# V5HC21, Putative reeler, Ixodes ricinus

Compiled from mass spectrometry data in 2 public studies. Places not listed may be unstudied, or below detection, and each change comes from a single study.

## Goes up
- two days of feeding vs unfed, in midgut of Ixodes ricinus nymphs: quantified only in 2 days fed (n=3)
- 1 day of feeding vs unfed, in midgut of adult female Ixodes ricinus ticks: quantified only in 1 day fed (n=3)
- 3 days of feeding vs unfed, in midgut of adult female Ixodes ricinus ticks: quantified only in 3 days fed (n=3)
- 5 days of feeding vs unfed, in midgut of adult female Ixodes ricinus ticks: quantified only in 5 days fed (n=3)